**Proteins co-purifying with the NOD2 L1007fs frameshift variant from human HEK293T cells, compared with an RFP control**

NOD2 is an intracellular receptor for bacterial muramyl dipeptide that activates NF-κB through the kinase RIPK2. The L1007fs frameshift (also called 3020insC) is a common Crohn's disease risk variant that truncates the C-terminal leucine-rich repeat region. FLAG-tagged NOD2 carrying this frameshift was overexpressed in HEK293T cells and pulled down with anti-FLAG beads. The co-purifying proteins were compared with those from RFP-expressing control cells.

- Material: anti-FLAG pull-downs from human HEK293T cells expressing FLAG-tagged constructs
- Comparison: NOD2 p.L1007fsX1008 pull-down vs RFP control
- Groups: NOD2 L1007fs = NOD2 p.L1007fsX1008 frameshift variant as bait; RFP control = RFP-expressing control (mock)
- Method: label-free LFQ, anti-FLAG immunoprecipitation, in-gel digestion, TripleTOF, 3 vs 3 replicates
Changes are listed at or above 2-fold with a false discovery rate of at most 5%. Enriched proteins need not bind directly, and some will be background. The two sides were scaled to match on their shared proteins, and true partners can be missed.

Of 57 proteins tested, 17 were enriched.

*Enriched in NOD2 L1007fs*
- NOD2, Nucleotide-binding oligomerization domain-containing protein 2	1400x, q=1e-08
- HSPA1B/HSPA1A, Heat shock 70 kDa protein 1B	74x, q=2e-06
- HSPA8, Heat shock cognate 71 kDa protein	31x, q=7e-06
- HSPA6, Heat shock 70 kDa protein 6	27x, q=3e-05
- CAD, Multifunctional protein CAD	19x, q=0.0001
- RPS27A/UBA52, Ubiquitin-ribosomal protein eS31 fusion protein	14x, q=0.0002
- VIM, Vimentin	12x, q=0.0003
- PRKDC, DNA-dependent protein kinase catalytic subunit	10x, q=0.0002
- TUBA1B/TUBA4A, Tubulin alpha-1B chain	5.1x, q=0.0002
- ATP5F1A, ATP synthase F(1) complex subunit alpha, mitochondrial	4.8x, q=0.001
- SLC25A6, ADP/ATP translocase 3	4.8x, q=0.004
- SLC25A5, ADP/ATP translocase 2	4.7x, q=0.0002
- TUBB4B/TUBB4A, Tubulin beta-4B chain	3.8x, q=0.003

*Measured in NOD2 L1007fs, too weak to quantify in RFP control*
- IRS4, Insulin receptor substrate 4	3/3 replicates
- BAG2, BAG family molecular chaperone regulator 2	3/3 replicates
- AIFM1, Apoptosis-inducing factor 1, mitochondrial	3/3 replicates
- B4E106, Monocarboxylate transporter 1	3/3 replicates

HSP70-family chaperones are strongly enriched with the truncated bait, and the co-chaperone BAG2 was detected in these pull-downs but not in the control, consistent with chaperone binding to the altered protein. CAD and vimentin, known NOD2 interactors, are also clearly higher than in the control.